Nucleolus and neural progenitor protein (Nepro) in Mus musculus

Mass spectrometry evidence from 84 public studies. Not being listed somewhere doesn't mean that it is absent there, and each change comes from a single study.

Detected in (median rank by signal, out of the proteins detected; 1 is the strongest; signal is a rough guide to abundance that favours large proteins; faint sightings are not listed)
* embryonic fibroblasts	#2800 of 6900 (6 studies, 710 to 4800)
* spermatogonia	#3000 of 7300 (1 study)
* T cells	#3100 of 7400 (1 study)
* IMG microglial cells	#3300 of 7700 (2 studies, 2800 to 3700)
* gastruloids	#2600 of 5000 (1 study)
* spermatocytes	#3100 of 7000 (1 study)
* LLC cells	#2800 of 5500 (1 study)
* embryo	#2900 of 5700 (1 study)
* fetal liver HSPCs	#2400 of 3800 (1 study)
* head	#3000 of 5800 (1 study)
* primary myoblasts	#2500 of 4100 (1 study)
* embryonic stem cells	#3000 of 5300 (16 studies, middle half 2600 to 3500)
* Th17 cells	#3200 of 6000 (1 study)
* embryo head	#3700 of 7400 (1 study)
* anterior presomitic mesoderm	#4000 of 7500 (1 study)
* somites	#4000 of 7500 (1 study)
* fibroblasts	#3300 of 4800 (1 study)
* CD8+ T cells	#4100 of 7400 (4 studies, 3500 to 4400)
* cancer-associated fibroblasts	#3500 of 5500 (1 study)
* LM3 cells	#3600 of 5800 (1 study)
* NIH-3T3 cells	#3800 of 6200 (2 studies, 3700 to 3900)
* liver	#4000 of 6800 (2 studies, 3300 to 4600)
* Neuro-2a cells	#4100 of 7200 (2 studies, 4000 to 4200)
* activated B cells	#4300 of 7800 (2 studies, 3700 to 4800)
* pluripotent stem cells	#4100 of 7000 (1 study)
* B cells	#4200 of 7500 (1 study)
* posterior presomitic mesoderm	#4200 of 7400 (1 study)
* bone marrow inflammatory monocytes	#4100 of 6700 (1 study)
* CD4+ T cells	#4300 of 7200 (4 studies, 3200 to 5200)
* ML-1 cells	#4200 of 7000 (1 study)
* BV-2 cells	#4000 of 6200 (3 studies, 2700 to 5000)
* E0771 cells	#4000 of 6000 (1 study)
* CGR8 cells	#4000 of 6000 (1 study)
* immortalized bone marrow-derived macrophages	#4200 of 6300 (1 study)
* intestinal epithelial cells	#4600 of 7300 (1 study)
* testis	#5300 of 9600 (2 studies, 5200 to 5400)
* gonadal white adipocytes	#4800 of 7600 (1 study)
* blood progenitor cells	#5000 of 8300 (1 study)
* B16-F10 cells	#4800 of 7400 (1 study)
* Th2 cells	#4700 of 7100 (1 study)
* spleen	#5000 of 7600 (2 studies, 3800 to 6200)
* muscle stem cells	#4700 of 6900 (1 study)
* thymus	#5300 of 8000 (1 study)
* spinal cord macrophages	#5600 of 8400 (1 study)
* bone marrow-derived macrophages	#5500 of 7800 (1 study)

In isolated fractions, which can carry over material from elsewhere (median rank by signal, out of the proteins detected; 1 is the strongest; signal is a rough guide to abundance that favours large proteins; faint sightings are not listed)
* embryonic stem cells, chromatin	#890 of 6100 (2 studies, 800 to 970)
* embryonic stem cells, nuclear extract	#870 of 3800 (1 study)
* embryonic stem cells, mitotic chromosomes	#910 of 3100 (1 study)
* embryonic stem cells, nucleus	#1400 of 6700 (1 study)
* C2C12 cells, nucleus	#1300 of 5800 (1 study)
* pluripotent stem cells, chromatin	#1400 of 5600 (1 study)

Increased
* LPS + IL-4 stimulation vs naive [primary B cells from mouse lymph nodes, activated in culture]: 2.2× (n=3)
* LPS and IL-4 (24 h) vs naive [CD19+ B cells sorted from lymph nodes of adult C57BL/6 mice]: 1.6× (n=3)
* anti-CD40 + IL-4 (40 h) vs naive [B cells purified from lymph nodes of adult C57BL/6 mice]: 1.8× (n=3)
* anti-IgM + anti-CD40 (40 h) vs naive [B cells purified from lymph nodes of adult C57BL/6 mice]: 2.1× (n=3)
* anti-IgM + anti-CD40 + IL-4 (40 h) vs naive [B cells purified from lymph nodes of adult C57BL/6 mice]: 2.1× (n=3)
* anti-IgM + IL-4 (40 h) vs naive [B cells purified from lymph nodes of adult C57BL/6 mice]: 2.1× (n=3)
* CD3/CD28 activation for 48 h vs non-stimulated, empty vector [primary CD4+ T cells from mice transduced with an empty vector]: 1.6× (n=4)
* CYLD-deficient vs wild-type, day 4 of reprogramming [mouse embryonic fibroblasts and early iPSC colonies during reprogramming with Yamanaka factors]: 1.8× (n=3)
* day 3 vs day 0 of reprogramming, CYLD-deficient [mouse embryonic fibroblasts and early iPSC colonies during reprogramming with Yamanaka factors]: 1.5× (n=3)
* wild-type Citrobacter rodentium infection vs uninfected [intestinal epithelial cells isolated from the colon of mice]: 1.7× (n=2)
* round spermatids vs late diplotene spermatocytes [sorted male germ cells from mouse testis]: 2.3× (n=3)

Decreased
* TLR9 ligand added vs none, in wild-type B cells stimulated with anti-IgM and anti-CD40 [splenic CD23+ B cells from mice, purified and stimulated in vitro]: 1.4× (n=4)
* TLR9 ligand added vs none, in Rock1 knockout B cells stimulated with anti-IgM and anti-CD40 [splenic CD23+ B cells from mice, purified and stimulated in vitro]: 1.4× (n=4)
* C. rodentium-attached vs non-attached cells, wild-type infection at 6 dpi [EpCAM+ colonic epithelial cells sorted from distal colon of C57BL/6 mice]: 1.5× (n=3)
* C. rodentium-attached vs non-attached cells, CRM12 infection at 6 dpi [EpCAM+ colonic epithelial cells sorted from distal colon of C57BL/6 mice]: 1.3× (n=3)
* ERK inhibitor (24 h) vs DMSO [primary myoblasts isolated from mouse gastrocnemius muscle and expanded in culture]: 1.9× (n=3)

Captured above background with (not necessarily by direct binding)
* flow-sorted mitotic chromosomes vs mitotic lysate pellet [mitotic lysate pellet of metaphase-arrested mouse E14Tg2a embryonic stem cells]: 7× (n=3)
* EU-labelled vs no-EU control, 6 h of NANOG degradation [EU-RNA click-chemistry pull-downs from mouse embryonic stem cells]: quantified only in EU 6 h (n=3)
* POLE3-TurboID pull-down vs control [streptavidin pull-downs of biotinylated proteins from S-phase synchronized mouse NIH3T3 cells]: quantified only in POLE3 (n=2)

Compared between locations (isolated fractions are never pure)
* nucleus vs whole cell input [mouse neural stem cells]: 1.7× higher (n=4)